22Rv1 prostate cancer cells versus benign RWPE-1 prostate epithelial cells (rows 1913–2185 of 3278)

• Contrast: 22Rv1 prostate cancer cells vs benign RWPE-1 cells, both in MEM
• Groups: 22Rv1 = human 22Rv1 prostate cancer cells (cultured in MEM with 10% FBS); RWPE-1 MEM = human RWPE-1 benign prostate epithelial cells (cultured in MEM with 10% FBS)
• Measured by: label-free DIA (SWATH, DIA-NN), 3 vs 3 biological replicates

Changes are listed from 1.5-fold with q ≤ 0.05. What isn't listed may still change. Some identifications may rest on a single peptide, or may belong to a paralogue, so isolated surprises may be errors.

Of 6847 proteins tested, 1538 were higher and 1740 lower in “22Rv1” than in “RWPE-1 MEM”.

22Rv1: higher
symbol	protein	fold_change	q
DNAJA3	DnaJ homolog subfamily A member 3, mitochondrial	2x	1e-06
PACS1	Phosphofurin acidic cluster sorting protein 1	2x	0.0006
TOP3B	DNA topoisomerase 3-beta-1	2x	7e-05
ACLY	ATP-citrate synthase	2x	4e-07
NAGA	Alpha-N-acetylgalactosaminidase	2x	0.0004
SCAMP1	Secretory carrier-associated membrane protein 1	2x	3e-05
GTF2E1	General transcription factor IIE subunit 1	2x	2e-05
PPP6R2	Serine/threonine-protein phosphatase 6 regulatory subunit 2	2x	1e-05
WDR48	WD repeat-containing protein 48	2x	8e-06
TRAPPC1	Trafficking protein particle complex subunit 1	2x	4e-06
RBKS	Ribokinase	2x	0.0001
ALKBH7	Alpha-ketoglutarate-dependent dioxygenase alkB homolog 7, mitochondrial	2x	0.0005
CNPY2	Protein canopy homolog 2	2x	5e-06
AS3MT	Arsenite methyltransferase	2x	0.001
HAGH	Hydroxyacylglutathione hydrolase, mitochondrial	2x	8e-06
TTC12	Tetratricopeptide repeat protein 12	2x	0.01
HMBOX1	Homeobox-containing protein 1	2x	0.01
PIP4K2C	Phosphatidylinositol 5-phosphate 4-kinase type-2 gamma	2x	1e-06
ALKBH5	RNA demethylase ALKBH5	2x	0.0001
MRPL24	Large ribosomal subunit protein uL24m	2x	1e-06
ATP13A1	Endoplasmic reticulum transmembrane helix translocase	2x	4e-07
MKLN1	Muskelin	2x	0.0003
SDR39U1	Epimerase family protein SDR39U1	2x	7e-06
GSTZ1	Maleylacetoacetate isomerase	2x	3e-05
NFIX	Nuclear factor 1 X-type	2x	2e-05
LIPK	Lipase member K	2x	0.003
PDIA3	Protein disulfide-isomerase A3	2x	6e-07
QRICH1	Transcriptional regulator QRICH1	2x	1e-05
KIF4A	Chromosome-associated kinesin KIF4A	2x	2e-05
CCAR2	Cell cycle and apoptosis regulator protein 2	2x	3e-07
TPP1	Tripeptidyl-peptidase 1	2x	1e-06
MGRN1	E3 ubiquitin-protein ligase MGRN1	2x	0.0003
ARFGEF1	Brefeldin A-inhibited guanine nucleotide-exchange protein 1	2x	1e-05
SSX2IP	Afadin- and alpha-actinin-binding protein	2x	0.0002
CASTOR2	Cytosolic arginine sensor for mTORC1 subunit 2	2x	9e-05
LXN	Latexin	2x	3e-06
ALDH9A1	4-trimethylaminobutyraldehyde dehydrogenase	2x	4e-07
TRAPPC2/TRAPPC2B	Trafficking protein particle complex subunit 2	2x	0.02
ST13	Hsc70-interacting protein	2x	8e-07
GTPBP10	GTP-binding protein 10	2x	2e-06
POLR1F	DNA-directed RNA polymerase I subunit RPA43	2x	8e-05
CTDP1	RNA polymerase II subunit A C-terminal domain phosphatase	2x	5e-05
TYMS	Thymidylate synthase	2x	2e-05
ANKMY2	Ankyrin repeat and MYND domain-containing protein 2	2x	0.0004
USP14	Ubiquitin carboxyl-terminal hydrolase 14	2x	2e-06
RNF123	E3 ubiquitin-protein ligase RNF123	2x	0.0001
NPC2	NPC intracellular cholesterol transporter 2	2x	1e-05
ARMC10	Armadillo repeat-containing protein 10	2x	9e-06
ROCK1	Rho-associated protein kinase 1	2x	6e-07
YOD1	Ubiquitin thioesterase OTU1	2x	6e-05
FKBP4	Peptidyl-prolyl cis-trans isomerase FKBP4	2x	3e-07
GXYLT1	Glucoside xylosyltransferase 1	2x	0.0002
IFT122	Intraflagellar transport protein 122 homolog	2x	0.02
TLCD1	TLC domain-containing protein 1	2x	0.0004
LETMD1	LETM1 domain-containing protein 1	2x	6e-06
PCM1	Pericentriolar material 1 protein	2x	6e-05
PAFAH2	Platelet-activating factor acetylhydrolase 2, cytoplasmic	2x	3e-05
CBX4	E3 SUMO-protein ligase CBX4	2x	0.0005
CDH13	Cadherin-13	1.9x	0.0002
CIP2A	Protein CIP2A	1.9x	0.0001
DCP2	m7GpppN-mRNA hydrolase	1.9x	0.0003
CAP2	Adenylyl cyclase-associated protein 2	1.9x	0.0003
MFSD1	Lysosomal dipeptide transporter MFSD1	1.9x	0.0003
ERLEC1	Endoplasmic reticulum lectin 1	1.9x	0.0008
NMRAL1	NmrA-like family domain-containing protein 1	1.9x	1e-05
PRMT9	Protein arginine N-methyltransferase 9	1.9x	0.001
PDK3	[Pyruvate dehydrogenase (acetyl-transferring)] kinase isozyme 3, mitochondrial	1.9x	1e-05
MAF1	Repressor of RNA polymerase III transcription MAF1 homolog	1.9x	0.006
IBTK	Inhibitor of Bruton tyrosine kinase	1.9x	0.03
HIP1	Huntingtin-interacting protein 1	1.9x	8e-06
TUSC3	Dolichyl-diphosphooligosaccharide--protein glycosyltransferase subunit TUSC3	1.9x	0.001
BOLA3	BolA-like protein 3	1.9x	0.0005
FADS1	Acyl-CoA (8-3)-desaturase	1.9x	7e-06
MCCC2	Methylcrotonoyl-CoA carboxylase beta chain, mitochondrial	1.9x	4e-07
TRAPPC12	Trafficking protein particle complex subunit 12	1.9x	2e-05
PGP	Glycerol-3-phosphate phosphatase	1.9x	2e-06
SRD5A3	Polyprenal reductase	1.9x	0.003
POLRMT	DNA-directed RNA polymerase, mitochondrial	1.9x	8e-06
IRAK4	Interleukin-1 receptor-associated kinase 4	1.9x	2e-05
AP1B1	AP-1 complex subunit beta-1	1.9x	1e-06
NEU1	Sialidase-1	1.9x	7e-06
GTF2I	General transcription factor II-I	1.9x	4e-07
TK1	Thymidine kinase, cytosolic	1.9x	0.04
SEC61A1	Protein transport protein Sec61 subunit alpha isoform 1	1.9x	3e-07
NTHL1	Endonuclease III-like protein 1	1.9x	0.0002
ABCA3	Phospholipid-transporting ATPase ABCA3	1.9x	0.001
RING1	E3 ubiquitin-protein ligase RING1	1.9x	2e-05
ADAR	Double-stranded RNA-specific adenosine deaminase	1.9x	5e-07
STRN4	Striatin-4	1.9x	7e-06
DHPS	Deoxyhypusine synthase	1.9x	1e-06
COA6	Cytochrome c oxidase assembly factor 6 homolog	1.9x	2e-05
EPB41	Protein 4.1	1.9x	3e-06
MRPL19	Large ribosomal subunit protein bL19m	1.9x	6e-06
SLMAP	Sarcolemmal membrane-associated protein	1.9x	5e-06
FHIP2B	FHF complex subunit HOOK-interacting protein 2B	1.9x	0.006
ALG8	Dolichyl pyrophosphate Glc1Man9GlcNAc2 alpha-1,3-glucosyltransferase	1.9x	3e-05
RBFA	Putative ribosome-binding factor A, mitochondrial	1.9x	0.003
FLNC	Filamin-C	1.9x	0.002
GRSF1	G-rich sequence factor 1	1.9x	6e-07
BRI3BP	BRI3-binding protein	1.9x	5e-07
PGAM5	Serine/threonine-protein phosphatase PGAM5, mitochondrial	1.9x	6e-07
MRPL57	Large ribosomal subunit protein mL63	1.9x	2e-06
OSBPL1A	Oxysterol-binding protein-related protein 1	1.9x	0.001
DHTKD1	2-oxoadipate dehydrogenase complex component E1	1.9x	1e-05
NEDD4L	E3 ubiquitin-protein ligase NEDD4-like	1.9x	1e-06
MRPL16	Large ribosomal subunit protein uL16m	1.9x	6e-07
GLO1	Lactoylglutathione lyase	1.9x	1e-06
MRPL34	Large ribosomal subunit protein bL34m	1.9x	1e-05
MIA3	Transport and Golgi organization protein 1 homolog	1.9x	6e-06
SNF8	Vacuolar-sorting protein SNF8	1.9x	1e-05
DPM3	Dolichol-phosphate mannosyltransferase subunit 3	1.9x	5e-05
UCK2	Uridine-cytidine kinase 2	1.9x	4e-06
TTC19	Tetratricopeptide repeat protein 19, mitochondrial	1.9x	0.0002
LMF2	Lipase maturation factor 2	1.9x	0.0001
HMGCL	Hydroxymethylglutaryl-CoA lyase, mitochondrial	1.9x	2e-06
RAB3IP	Rab-3A-interacting protein	1.9x	0.005
RBBP9	Serine hydrolase RBBP9	1.9x	7e-06
ZNF121	Zinc finger protein 121	1.9x	0.007
TRUB2	Pseudouridylate synthase TRUB2, mitochondrial	1.9x	0.0002
STARD3NL	STARD3 N-terminal-like protein	1.9x	5e-05
PDIA6	Protein disulfide-isomerase A6	1.9x	3e-07
ATP6V0A2	V-type proton ATPase 116 kDa subunit a 2	1.9x	2e-05
SLC39A10	Zinc transporter ZIP10	1.9x	0.002
YRDC	Threonylcarbamoyl-AMP synthase	1.9x	1e-05
VPS25	Vacuolar protein-sorting-associated protein 25	1.9x	3e-05
C11orf54	Ester hydrolase C11orf54	1.9x	9e-05
GRHPR	Glyoxylate reductase/hydroxypyruvate reductase	1.9x	4e-07
PIP4K2B	Phosphatidylinositol 5-phosphate 4-kinase type-2 beta	1.9x	7e-05
MFSD3	Major facilitator superfamily domain-containing protein 3	1.9x	0.0003
FCSK	L-fucose kinase	1.9x	8e-05
PMS1	PMS1 protein homolog 1	1.9x	0.001
HSPD1	60 kDa heat shock protein, mitochondrial	1.9x	4e-07
GIT1	ARF GTPase-activating protein GIT1	1.9x	8e-06
RMC1	Regulator of MON1-CCZ1 complex	1.9x	4e-05
PLOD3	Multifunctional procollagen lysine hydroxylase and glycosyltransferase LH3	1.9x	1e-06
ZNG1A	Zinc-regulated GTPase metalloprotein activator 1A	1.9x	0.0002

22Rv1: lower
symbol	protein_name	fold_change	q
H1-2	Histone H1.2	2.1x	7e-07
ATXN3	Ataxin-3	2.1x	7e-05
NCOA5	Nuclear receptor coactivator 5	2.1x	1e-06
TRIP12	E3 ubiquitin-protein ligase TRIP12	2.1x	2e-06
CDKN1B	Cyclin-dependent kinase inhibitor 1B	2.1x	0.001
MAN2A1	Alpha-mannosidase 2	2.1x	4e-06
EMC1	ER membrane protein complex subunit 1	2.1x	5e-07
GOSR2	Golgi SNAP receptor complex member 2	2.1x	0.0005
SPOUT1	28S rRNA (uridine-N(3))-methyltransferase	2.1x	9e-06
BLVRB	Flavin reductase (NADPH)	2.1x	1e-05
SKIC3	Superkiller complex protein 3	2.1x	4e-07
C19orf53	Leydig cell tumor 10 kDa protein homolog	2.1x	0.0001
TMTC3	Protein O-mannosyl-transferase TMTC3	2.1x	1e-05
SDE2	Splicing regulator SDE2	2.1x	0.0002
EMC10	ER membrane protein complex subunit 10	2.1x	0.002
ZDHHC13	Palmitoyltransferase ZDHHC13	2.1x	3e-05
CYTH3	Cytohesin-3	2.1x	0.002
PARP14	Protein mono-ADP-ribosyltransferase PARP14	2.1x	8e-05
PKP2	Plakophilin-2	2.1x	0.0005
RNPS1	RNA-binding protein with serine-rich domain 1	2.1x	9e-07
HNRNPC	Heterogeneous nuclear ribonucleoproteins C1/C2	2.1x	1e-06
FBL	rRNA 2'-O-methyltransferase fibrillarin	2.1x	2e-07
HMOX2	Heme oxygenase 2	2.1x	4e-07
KANK2	KN motif and ankyrin repeat domain-containing protein 2	2.1x	0.0003
SLC41A3	Solute carrier family 41 member 3	2.1x	0.005
LRRC57	Leucine-rich repeat-containing protein 57	2.1x	2e-06
CHAF1A	Chromatin assembly factor 1 subunit A	2.1x	0.05
RBM19	Probable RNA-binding protein 19	2.1x	2e-05
TPX2	Targeting protein for Xklp2	2.1x	8e-06
ESRRB/ESRRA	Steroid hormone receptor ERR2	2x	0.006
MPRIP	Myosin phosphatase Rho-interacting protein	2x	3e-06
LRRC8A	Volume-regulated anion channel subunit LRRC8A	2x	1e-05
SLC7A6	Y+L amino acid transporter 2	2x	3e-05
GMIP	GEM-interacting protein	2x	0.02
TMEM181	Transmembrane protein 181	2x	0.02
RRBP1	Ribosome-binding protein 1	2x	9e-07
FTSJ3	pre-rRNA 2'-O-ribose RNA methyltransferase FTSJ3	2x	9e-07
SURF6	Surfeit locus protein 6	2x	3e-06
BAZ1A	Bromodomain adjacent to zinc finger domain protein 1A	2x	4e-06
SRSF4	Serine/arginine-rich splicing factor 4	2x	5e-06
CMSS1	Protein CMSS1	2x	3e-06
RAB3GAP2	Rab3 GTPase-activating protein non-catalytic subunit	2x	1e-06
CWF19L1	CWF19-like protein 1	2x	8e-07
HMGN1	Non-histone chromosomal protein HMG-14	2x	0.0001
HMOX1	Heme oxygenase 1	2x	0.001
STARD10	START domain-containing protein 10	2x	0.0001
DCTN3	Dynactin subunit 3	2x	1e-05
OSBPL9	Oxysterol-binding protein-related protein 9	2x	5e-06
HOMER3	Homer protein homolog 3	2x	2e-05
TLE5	TLE family member 5	2x	0.004
FHIP2A	FHF complex subunit HOOK interacting protein 2A	2x	4e-05
RRS1	Ribosome biogenesis regulatory protein homolog	2x	2e-05
WDR36	WD repeat-containing protein 36	2x	3e-06
CCDC93	Coiled-coil domain-containing protein 93	2x	5e-06
EOGT	EGF domain-specific O-linked N-acetylglucosamine transferase	2x	0.0007
TAPBPL	Tapasin-related protein	2x	0.01
MKI67	Proliferation marker protein Ki-67	2x	3e-06
UPF3B	Regulator of nonsense transcripts 3B	2x	7e-05
CAB39	Calcium-binding protein 39	2x	3e-07
LNPEP	Leucyl-cystinyl aminopeptidase	2x	4e-07
OSBPL3	Oxysterol-binding protein-related protein 3	2x	0.0002
RABEP2	Rab GTPase-binding effector protein 2	2x	0.006
IDE	Insulin-degrading enzyme	2x	8e-07
MPP7	MAGUK p55 subfamily member 7	2x	0.001
ZFYVE16	Zinc finger FYVE domain-containing protein 16	2x	4e-05
DYNC1LI2	Cytoplasmic dynein 1 light intermediate chain 2	2x	7e-07
TEX2	Testis-expressed protein 2	2x	0.0004
FHIP1A	FHF complex subunit HOOK-interacting protein 1A	2x	4e-05
PIGO	GPI ethanolamine phosphate transferase 3, catalytic subunit	2x	3e-05
NPC1	NPC intracellular cholesterol transporter 1	2x	8e-06
SLTM	SAFB-like transcription modulator	2x	2e-05
UTP23	rRNA-processing protein UTP23 homolog	2x	0.02
HNRNPUL2	Heterogeneous nuclear ribonucleoprotein U-like protein 2	2x	6e-07
CDV3	Protein CDV3 homolog	2x	3e-06
NEDD4	E3 ubiquitin-protein ligase NEDD4	2x	0.0005
ZFAND5	AN1-type zinc finger protein 5	2x	0.01
AP1S3	AP-1 complex subunit sigma-3	2x	0.0004
SLC7A1	High affinity cationic amino acid transporter 1	2x	2e-06
KYAT1	Kynurenine--oxoglutarate transaminase 1	2x	2e-05
KIF1B	Kinesin-like protein KIF1B	2x	0.0005
IWS1	Protein IWS1 homolog	2x	1e-05
SIL1	Nucleotide exchange factor SIL1	2x	4e-06
ZNF622	Cytoplasmic 60S subunit biogenesis factor ZNF622	2x	8e-06
HGS	Hepatocyte growth factor-regulated tyrosine kinase substrate	2x	8e-07
SRP19	Signal recognition particle 19 kDa protein	2x	0.0004
ARMCX3	Armadillo repeat-containing X-linked protein 3	2x	6e-05
SPPL2A	Signal peptide peptidase-like 2A	2x	0.002
CHD2	Chromodomain-helicase-DNA-binding protein 2	2x	3e-05
DHRS3	Short-chain dehydrogenase/reductase 3	2x	0.0002
NSRP1	Nuclear speckle splicing regulatory protein 1	2x	9e-05
CROCC	Rootletin	2x	0.0004
EMC3	ER membrane protein complex subunit 3	2x	8e-06
PNISR	Arginine/serine-rich protein PNISR	2x	0.002
LMBRD1	Lysosomal cobalamin transport escort protein LMBD1	2x	0.003
RPRD1B	Regulation of nuclear pre-mRNA domain-containing protein 1B	2x	4e-06
EPN2	Epsin-2	2x	8e-05
ORMDL2	ORM1-like protein 2	2x	0.0002
CALCOCO1	Calcium-binding and coiled-coil domain-containing protein 1	2x	0.0002
BOP1	Ribosome biogenesis protein BOP1	2x	1e-06
CYTH2	Cytohesin-2	1.9x	0.0002
NOP16	Nucleolar protein 16	1.9x	1e-06
PLXNA2	Plexin-A2	1.9x	0.0002
CLDND1	Claudin domain-containing protein 1	1.9x	0.0001
TES	Testin	1.9x	3e-07
CYRIB	CYFIP-related Rac1 interactor B	1.9x	3e-06
NPM3	Nucleoplasmin-3	1.9x	8e-05
CHURC1	Protein Churchill	1.9x	9e-06
TRIP11	Thyroid receptor-interacting protein 11	1.9x	2e-05
ARPC5L	Actin-related protein 2/3 complex subunit 5-like protein	1.9x	2e-05
SPEN	Msx2-interacting protein	1.9x	0.0005
LUZP1	Leucine zipper protein 1	1.9x	1e-06
WWC1	Protein KIBRA	1.9x	0.0001
CCDC137	Coiled-coil domain-containing protein 137	1.9x	0.0005
MTIF2	Translation initiation factor IF-2, mitochondrial	1.9x	7e-06
ANO10	Anoctamin-10	1.9x	0.006
ANXA5	Annexin A5	1.9x	4e-07
NFKBIB	NF-kappa-B inhibitor beta	1.9x	0.0007
TRMT1	tRNA (guanine(26)-N(2))-dimethyltransferase	1.9x	1e-05
ACP2	Lysosomal acid phosphatase	1.9x	2e-05
TMEM11	Transmembrane protein 11, mitochondrial	1.9x	3e-06
TIMM22	Mitochondrial import inner membrane translocase subunit Tim22	1.9x	1e-05
TMEM245	Transmembrane protein 245	1.9x	7e-05
MICU2	Calcium uptake protein 2, mitochondrial	1.9x	5e-05
MTARC2	Mitochondrial amidoxime reducing component 2	1.9x	4e-05
STX17	Syntaxin-17	1.9x	8e-05
ZNF593	Zinc finger protein 593	1.9x	0.003
ARL6IP6	ADP-ribosylation factor-like protein 6-interacting protein 6	1.9x	0.0001
NGDN	Neuroguidin	1.9x	7e-06
RNF114	E3 ubiquitin-protein ligase RNF114	1.9x	0.0006
PPP1R11	E3 ubiquitin-protein ligase PPP1R11	1.9x	0.003
LAMP1	Lysosome-associated membrane glycoprotein 1	1.9x	1e-05
CEPT1	Choline/ethanolaminephosphotransferase 1	1.9x	1e-06
ARFGAP1	ADP-ribosylation factor GTPase-activating protein 1	1.9x	3e-06
BRIX1	Ribosome biogenesis protein BRX1 homolog	1.9x	5e-06
HEATR1	HEAT repeat-containing protein 1	1.9x	2e-06
UVRAG	UV radiation resistance-associated gene protein	1.9x	0.01
VAPB	Vesicle-associated membrane protein-associated protein B/C	1.9x	3e-07